LPE 26:0

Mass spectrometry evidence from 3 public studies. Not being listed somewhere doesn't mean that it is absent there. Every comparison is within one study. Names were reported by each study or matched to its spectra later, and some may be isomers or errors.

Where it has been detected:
- whole body (Haemonchus contortus) [1 study]
- dorsal root ganglion (Mus musculus) [1 study]
- sciatic nerve (Mus musculus) [1 study]
- distal colon (Rattus norvegicus) [1 study]